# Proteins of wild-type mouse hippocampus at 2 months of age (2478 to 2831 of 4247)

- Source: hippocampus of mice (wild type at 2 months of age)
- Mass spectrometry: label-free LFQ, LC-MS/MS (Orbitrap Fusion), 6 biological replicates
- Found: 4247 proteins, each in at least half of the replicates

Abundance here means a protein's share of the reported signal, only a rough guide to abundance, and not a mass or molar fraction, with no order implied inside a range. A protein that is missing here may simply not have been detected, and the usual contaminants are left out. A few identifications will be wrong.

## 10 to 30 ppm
RIKEN cDNA 2310061I04 gene (2310061I04Rik); ATP-dependent translocase ABCB1 (Abcb1a); ATP-binding cassette sub-family F member 2 (Abcf2); Short-chain specific acyl-CoA dehydrogenase, mitochondrial (Acads); Acyl-CoA-binding domain-containing protein 6 (Acbd6); Adenylate cyclase type 2 (Adcy2); Adenylate cyclase activating polypeptide 1 receptor 1 (Adcyap1r1); Proteasomal ubiquitin receptor ADRM1 (Adrm1); 1-acyl-sn-glycerol-3-phosphate acyltransferase delta (Agpat4); Agrin (Agrn); Jouberin (Ahi1); Adenylate kinase 2, mitochondrial (Ak2); A-kinase anchor protein 8 (Akap8); AKT-interacting protein (Aktip); APC membrane recruitment protein 2 (Amer2); Ankyrin repeat and IBR domain-containing protein 1 (Ankib1); Amyloid-beta A4 precursor protein-binding family A member 2 (Apba2); Amyloid beta precursor protein binding family B member 1 (Apbb1); Amyloid beta precursor like protein 1 (Aplp1); DCC-interacting protein 13-beta (Appl2); Rho GTPase-activating protein 5 (Arhgap5); Arf-GAP with SH3 domain, ANK repeat and PH domain-containing protein 2 (Asap2); Aspartate beta-hydroxylase domain-containing protein 2 (Asphd2); Alpha-tubulin N-acetyltransferase 1 (Atat1).
UPF0696 protein C11orf68 homolog (Bles03); BTB/POZ domain-containing protein 8 (Btbd8); Calcium/calmodulin-dependent protein kinase type 1 (Camk1); Calcium-regulated heat stable protein 1 (Carhsp1); 3-oxoacyl-[acyl-carrier-protein] reductase (Cbr4); Cell division cycle and apoptosis regulator protein 1 (Ccar1); Coiled-coil domain-containing protein 6 (Ccdc6); Cyclin-dependent kinase 14 (Cdk14); CUGBP Elav-like family member 1 (Celf1); Rab proteins geranylgeranyltransferase component A 1 (Chm); Charged multivesicular body protein 5 (Chmp5); Muscarinic acetylcholine receptor M1 (Chrm1); CCHC-type zinc finger nucleic acid binding protein (Cnbp); Bifunctional coenzyme A synthase (Coasy); COMM domain-containing protein 3 (Commd3); Ubiquinone biosynthesis O-methyltransferase, mitochondrial (Coq3); NADPH-dependent 3-demethoxyubiquinone 3-hydroxylase, mitochondrial (Coq7); Atypical kinase COQ8A, mitochondrial (Coq8a); Copine-2 (Cpne2); Carnitine O-palmitoyltransferase 1, liver isoform (Cpt1a); Protein cereblon (Crbn); Casein kinase I isoform delta (Csnk1d); Lysosomal protective protein (Ctsa); Protein CutA (Cuta).
Dolichyl-diphosphooligosaccharide--protein glycosyltransferase subunit DAD1 (Dad1); DDB1- and CUL4-associated factor 7 (Dcaf7); Dynactin subunit 5 (Dctn5); Diacylglycerol kinase iota (Dgki); Dihydroorotate dehydrogenase (quinone), mitochondrial (Dhodh); Dehydrogenase/reductase SDR family member 4 (Dhrs4); Dystrophia myotonica WD repeat-containing protein (Dmwd); Enoyl-CoA delta isomerase 2 (Eci2); EH domain-containing protein 4 (Ehd4); ELAV-like protein 2 (Elavl2); Emerin (Emd); Ephrin type-B receptor 2 (Ephb2); Protein FAM131B (Fam131b); Protein FAM210A (Fam210a); Fibrinogen gamma chain (Fgg); Acidic fibroblast growth factor intracellular-binding protein (Fibp); Protein flightless-1 homolog (Flii); Formin-like protein 1 (Fmnl1); Protein farnesyltransferase/geranylgeranyltransferase type-1 subunit alpha (Fnta); FSD1-like protein (Fsd1l); Fibrous sheath-interacting protein 2 (Fsip2); Frataxin, mitochondrial (Fxn); RNA-binding protein FXR2 (Fxr2); Galactokinase (Galk1).
Glucosamine-6-phosphate deaminase 2 (Gnpda2); G-protein-signaling modulator 1 (Gpsm1); Histone H1.1 (H1-1); Heterogeneous nuclear ribonucleoprotein U-like protein 1 (Hnrnpul1); Homer protein homolog 2 (Homer2); Inositol polyphosphate-5-phosphatase A (Inpp5a); Importin-4 (Ipo4); IQ motif and SEC7 domain-containing protein 3 (Iqsec3); T-cell immunomodulatory protein (Itfg1); Integrin beta-8 (Itgb8); Inositol-tetrakisphosphate 1-kinase (Itpk1); Influenza virus NS1A-binding protein homolog (Ivns1abp); Junctional adhesion molecule C (Jam3); Kv channel-interacting protein 4 (Kcnip4); Lysosome-associated membrane glycoprotein 2 (Lamp2); Ragulator complex protein LAMTOR2 (Lamtor2); Plastin-2 (Lcp1); LETM1 domain-containing protein 1 (Letmd1); LIM domain-containing protein 2 (Limd2); Leucyl-cystinyl aminopeptidase (Lnpep); Leucine-rich repeat-containing protein 73 (Lrrc73); Leucine-rich repeat transmembrane neuronal protein 1 (Lrrtm1); U6 snRNA-associated Sm-like protein LSm2 (Lsm2); U6 snRNA-associated Sm-like protein LSm8 (Lsm8).
LYR motif-containing protein 4 (Lyrm4); ADP-ribose glycohydrolase MACROD2 (Macrod2); Dual specificity mitogen-activated protein kinase kinase 2 (Map2k2); Serine/threonine-protein kinase MARK1 (Mark1); Matrilin-4 (Matn4); Methylmalonyl-CoA epimerase, mitochondrial (Mcee); Mannosyl-oligosaccharide glucosidase (Mogs); Small ribosomal subunit protein mS27 (Mrps27); Ribosome-recycling factor, mitochondrial (Mrrf); Myosin-7 (Myh7); Unconventional myosin-XVI (Myo16); Probable N-acetyltransferase 14 (Nat14); Glycylpeptide N-tetradecanoyltransferase 2 (Nmt2); Nuclear receptor-binding protein (Nrbp1); Nuclear receptor-binding protein 2 (Nrbp2); Neuropilin-1 (Nrp1); Nuclear ubiquitous casein and cyclin-dependent kinase substrate 1 (Nucks1); NudC domain-containing protein 3 (Nudcd3); NACHT and WD repeat domain-containing protein 2 (Nwd2); Oxysterol-binding protein-related protein 2 (Osbpl2); Polyadenylate-binding protein 2 (Pabpn1); Protocadherin-8 (Pcdh8); Protocadherin gamma-C5 (Pcdhgc5); Phosphodiesterase (Pde4b).
Pyruvate dehydrogenase phosphatase regulatory subunit, mitochondrial (Pdpr); Phagosome assembly factor 1 (Phaf1); Phosphatidylinositol 4-phosphate 5-kinase type-1 alpha (Pip5k1a); 1-phosphatidylinositol 4,5-bisphosphate phosphodiesterase gamma-1 (Plcg1); Plasminogen receptor (KT) (Plgrkt); PNMA family member 8B (Pnma8b); Phosphatidylinositol 3,4,5-trisphosphate-dependent Rac exchanger 1 protein (Prex1); 5'-AMP-activated protein kinase catalytic subunit alpha-1 (Prkaa1); Protein kinase C delta type (Prkcd); Proline rich 36 (Prr36); Phosphoserine phosphatase (Psph); Phosphatidylinositol 3,4,5-trisphosphate 3-phosphatase and dual-specificity protein phosphatase PTEN (Pten); Prostaglandin reductase-3 (Ptgr3); Tyrosine-protein phosphatase non-receptor type 9 (Ptpn9); Receptor-type tyrosine-protein phosphatase epsilon (Ptpre); 6-pyruvoyl tetrahydrobiopterin synthase (Pts); Ras-related protein Rab-11A (Rab11a); Ras-related protein Rab-15 (Rab15); Ras-related protein Rab-23 (Rab23); Ras-related protein Rab-27B (Rab27b); Ras-related protein Rab-33B (Rab33b); Ras-related protein Rab-8A (Rab8a); Ral GTPase-activating protein subunit alpha-1 (Ralgapa1); Ral GTPase-activating protein subunit beta (Ralgapb).
Rap guanine nucleotide exchange factor 5 (Rapgef5); Ras-specific guanine nucleotide-releasing factor 2 (Rasgrf2); RalBP1-associated Eps domain-containing protein 2 (Reps2); Regulator of G-protein signaling 17 (Rgs17); Chaperone Ric-8A (Ric8a); RILP-like protein 1 (Rilpl1); RAB7A-interacting MON1-CCZ1 complex subunit 1 (Rimoc1); Ras and Rab interactor 1 (Rin1); E3 ubiquitin-protein ligase RNF123 (Rnf123); Roundabout homolog 2 (Robo2); Ribosomal protein eL22-like 1 (Rpl22l1); Small ribosomal subunit protein uS14 (Rps29); Ras suppressor protein 1 (Rsu1); RWD domain-containing protein 1 (Rwdd1); Ryanodine receptor 3 (Ryr3); Protein S100-A4 (S100a4); Lysosome membrane protein 2 (Scarb2); Neuroendocrine protein 7B2 (Scg5); Sodium channel regulatory subunit beta-1 (Scn1b); SCY1-like protein 2 (Scyl2); Seizure 6-like protein (Sez6l); Superkiller complex protein 8 (Skic8); Proton-coupled zinc antiporter SLC30A9, mitochondrial (Slc30a9); Zinc transporter ZIP12 (Slc39a12).
SWI/SNF-related matrix-associated actin-dependent regulator of chromatin subfamily A member 2 (Smarca2); SWI/SNF-related matrix-associated actin-dependent regulator of chromatin subfamily E member 1 (Smarce1); Son of sevenless homolog 1 (Sos1); C-Jun-amino-terminal kinase-interacting protein 4 (Spag9); A-kinase anchor protein SPHKAP (Sphkap); Serine/arginine repetitive matrix protein 2 (Srrm2); Syntaxin-binding protein 6 (Stxbp6); Surfeit locus protein 4 (Surf4); Synaptic vesicle 2-related protein (Svop); Translational activator of cytochrome c oxidase 1 (Taco1); T-complex protein 11-like protein 1 (Tcp11l1); Protein THEM6 (Them6); Nucleolysin TIAR (Tial1); Mitochondrial import inner membrane translocase subunit Tim22 (Timm22); Novel acetylcholine receptor chaperone (Tmem35a); Thymosin beta (Tmsb15b1); Tumor necrosis factor alpha-induced protein 8-like protein 3 (Tnfaip8l3); Trafficking protein particle complex subunit 11 (Trappc11); Trafficking protein particle complex 8 (Trappc8); Tetratricopeptide repeat protein 1 (Ttc1); Thioredoxin reductase 2, mitochondrial (Txnrd2); Ubiquitin-conjugating enzyme E2 Z (Ube2z); Ubiquitin recognition factor in ER-associated degradation protein 1 (Ufd1); Uroporphyrinogen decarboxylase (Urod).
Ubiquitin carboxyl-terminal hydrolase 10 (Usp10); Ubiquitin carboxyl-terminal hydrolase 47 (Usp47); Vesicle-associated membrane protein 7 (Vamp7); Deubiquitinating protein VCPIP1 (Vcpip1); Vacuolar protein sorting-associated protein 11 homolog (Vps11); VPS35 endosomal protein-sorting factor-like (Vps35l); von Willebrand factor A domain-containing protein 8 (Vwa8); WD repeat and FYVE domain-containing protein 3 (Wdfy3); WD repeat-containing protein 82 (Wdr82); Xin actin-binding repeat-containing protein 2 (Xirp2); Exportin-5 (Xpo5); Zinc finger CCCH domain-containing protein 6 (Zc3h6); Zinc finger RNA-binding protein (Zfr).

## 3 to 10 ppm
Acetoacetyl-CoA synthetase (Aacs); Mth938 domain-containing protein (Aamdc); Apoptotic chromatin condensation inducer in the nucleus (Acin1); Actin-like protein 6B (Actl6b); Annexin A3 (Anxa3); Acylamino-acid-releasing enzyme (Apeh); E3 ubiquitin-protein ligase ARIH1 (Arih1); Damage-control phosphatase ARMT1 (Armt1); cAMP-regulated phosphoprotein 21 (Arpp21).
Tether containing UBX domain for GLUT4 (Aspscr1); Endoplasmic reticulum transmembrane helix translocase (Atp13a1); ATP synthase mitochondrial F1 complex assembly factor 1 (Atpaf1); BRISC and BRCA1-A complex member 2 (Babam2); 2-oxoisovalerate dehydrogenase subunit alpha, mitochondrial (Bckdha); 2-oxoisovalerate dehydrogenase subunit beta, mitochondrial (Bckdhb); Dual E2 ubiquitin-conjugating enzyme/E3 ubiquitin-protein ligase BIRC6 (Birc6); BMP/retinoic acid-inducible neural-specific protein 1 (Brinp1); Caldesmon 1 (Cald1).
Calcium/calmodulin-dependent protein kinase II inhibitor 1 (Camk2n1); Histone-arginine methyltransferase CARM1 (Carm1); Hematopoietic progenitor cell antigen CD34 (Cd34); Cell death-inducing p53-target protein 1 (Cdip1); Centrosomal protein of 290 kDa (Cep290); H(+)/Cl(-) exchange transporter 3 (Clcn3); H(+)/Cl(-) exchange transporter 4 (Clcn4); Calmin (Clmn); Clustered mitochondria protein homolog (Cluh).
Cap-specific mRNA (nucleoside-2'-O-)-methyltransferase 1 (Cmtr1); CCR4-NOT transcription complex subunit 9 (Cnot9); Cytochrome c oxidase assembly factor 3 homolog, mitochondrial (Coa3); Collagen alpha-1(XIII) chain (Col13a1); Collagen alpha-3(VI) chain (Col6a3); Coronin-2A (Coro2a); Complexin-3 (Cplx3); Carnitine O-acetyltransferase (Crat); Protein disulfide isomerase Creld1 (Creld1).
Macrophage colony-stimulating factor 1 receptor (Csf1r); Casein kinase I isoform alpha (Csnk1a1); Casein kinase I isoform gamma-3 (Csnk1g3); Procathepsin L (Ctsl); RIKEN cDNA D430041D05 gene (D430041D05Rik); Disheveled-associated activator of morphogenesis 2 (Daam2); Dynactin subunit 6 (Dctn6); Trans-1,2-dihydrobenzene-1,2-diol dehydrogenase (Dhdh); ATP-dependent RNA helicase DHX30 (Dhx30).
Disco-interacting protein 2 homolog A (Dip2a); DnaJ homolog subfamily B member 1 (Dnajb1); DnaJ homolog subfamily B member 11 (Dnajb11); DnaJ homolog subfamily C member 7 (Dnajc7); Protein EFR3 homolog A (Efr3a); Eukaryotic translation initiation factor 1b (Eif1b); Engulfment and cell motility protein 1 (Elmo1); Extended synaptotagmin-2 (Esyt2); Ena/VASP-like protein (Evl).
Protein lifeguard 2 (Faim2); Protein FAM171A2 (Fam171a2); Fibrinogen beta chain (Fgb); Protein furry homolog (Fry); RNA-binding protein FXR1 (Fxr1); Gamma-aminobutyric acid receptor subunit beta-1 (Gabrb1); Geranylgeranyl pyrophosphate synthase (Ggps1); Glycine dehydrogenase (decarboxylating), mitochondrial (Gldc); G-protein coupled receptor family C group 5 member B (Gprc5b).
Metabotropic glutamate receptor 1 (Grm1); GTP-binding protein 1 (Gtpbp1); HEAT repeat-containing protein 1 (Heatr1); Hydroxysteroid dehydrogenase-like protein 2 (Hsdl2); Huntingtin-interacting protein K (Hypk); Inosine-5'-monophosphate dehydrogenase 2 (Impdh2); Iron-sulfur cluster assembly 1 homolog, mitochondrial (Isca1); Junction plakoglobin (Jup); G protein-activated inward rectifier potassium channel 1 (Kcnj3).
L-2-hydroxyglutarate dehydrogenase, mitochondrial (L2hgdh); Ragulator complex protein LAMTOR3 (Lamtor3); Phospholysine phosphohistidine inorganic pyrophosphate phosphatase (Lhpp); Protein ERGIC-53 (Lman1); Vesicular integral-membrane protein VIP36 (Lman2); Acyl-CoA:lysophosphatidylglycerol acyltransferase 1 (Lpgat1); Low-density lipoprotein receptor-related protein 1B (Lrp1b); Volume-regulated anion channel subunit LRRC8A (Lrrc8a); Luc7-like protein 3 (Luc7l3).
m-AAA protease-interacting protein 1, mitochondrial (Maip1); E3 ubiquitin-protein ligase MARCHF5 (Marchf5); MAP/microtubule affinity-regulating kinase 3 (Mark3); Megakaryocyte-associated tyrosine-protein kinase (Matk); Membrane-bound acylglycerophosphatidylinositol O-acyltransferase MBOAT7 (Mboat7); LRP chaperone MESD (Mesd); Methionine aminopeptidase 2 (Metap2); [F-actin]-monooxygenase MICAL3 (Mical3); Membrane protein MLC1 (Mlc1).
Protein MON2 homolog (Mon2); Mitochondrial peptide methionine sulfoxide reductase (Msra); Methionine-R-sulfoxide reductase B2, mitochondrial (Msrb2); Phosphatidylinositol-3,5-bisphosphate 3-phosphatase MTMR2 (Mtmr2); Myotubularin-related protein 9 (Mtmr9); MYG1 exonuclease (Myg1); Cytoplasmic protein NCK2 (Nck2); Nicastrin (Ncstn); NADH dehydrogenase [ubiquinone] 1 alpha subcomplex assembly factor 4 (Ndufaf4).
Neurexin-2 (Nrxn2); NMDA receptor synaptonuclear signaling and neuronal migration factor (Nsmf); Cytosolic purine 5'-nucleotidase (Nt5c2); NT-3 growth factor receptor (Ntrk3); ADP-ribose pyrophosphatase, mitochondrial (Nudt9); Nuclear pore complex protein Nup155 (Nup155); Peptidyl-glycine alpha-amidating monooxygenase (Pam); Pannexin-1 (Panx1); Neuroendocrine convertase 2 (Pcsk2).
Sister chromatid cohesion protein PDS5 homolog B (Pds5b); Phosphatidylinositol transfer protein beta isoform (Pitpnb); Plexin-A2 (Plxna2); Peptidyl-prolyl cis-trans isomerase-like 1 (Ppil1); Serine/threonine-protein phosphatase 2A 55 kDa regulatory subunit B delta isoform (Ppp2r2d); Serine/threonine-protein phosphatase 2A 56 kDa regulatory subunit beta isoform (Ppp2r5b); Protein phosphatase PTC7 homolog (Pptc7); 5'-AMP-activated protein kinase subunit beta-2 (Prkab2); 5'-AMP-activated protein kinase subunit gamma-1 (Prkag1).
Proteasome activator complex subunit 3 (Psme3); Receptor-type tyrosine-protein phosphatase-like N (Ptprn); Rab11 family-interacting protein 2 (Rab11fip2); Ras-related protein Rab-2B (Rab2b); RNA-binding protein Raly (Raly); E3 SUMO-protein ligase RanBP2 (Ranbp2); Ras-related protein Rap-2c (Rap2c); Histone-binding protein RBBP7 (Rbbp7); RalBP1-associated Eps domain-containing protein 1 (Reps1).
RNA-binding protein with serine-rich domain 1 (Rnps1); Protein transport protein Sec61 subunit beta (Sec61b); Semaphorin-4A (Sema4a); Long-chain fatty acid transport protein 1 (Slc27a1); SWI/SNF-related matrix-associated actin-dependent regulator of chromatin subfamily A member 5 (Smarca5); Guanine nucleotide exchange protein SMCR8 (Smcr8); Ankyrin repeat domain-containing protein SOWAHA (Sowaha); Signal recognition particle subunit SRP68 (Srp68); Serrate RNA effector molecule homolog (Srrt).
FACT complex subunit SSRP1 (Ssrp1); Stathmin-3 (Stmn3); Striatin-interacting protein 1 (Strip1); Synapse-associated protein 1 (Syap1); Tubulin-specific chaperone D (Tbcd); Tudor and KH domain-containing protein (Tdrkh); Mitochondrial import inner membrane translocase subunit Tim10 B (Timm10b); Mitochondrial import inner membrane translocase subunit Tim8 B (Timm8b); Thioredoxin-related transmembrane protein 1 (Tmx1).
Multifunctional methyltransferase subunit TRM112-like protein (Trmt112); UDP-N-acetylhexosamine pyrophosphorylase-like protein 1 (Uap1l1); Ubiquitin-like protein 4A (Ubl4a); WASH complex subunit 5 (Washc5); Protein zer-1 homolog (Zer1).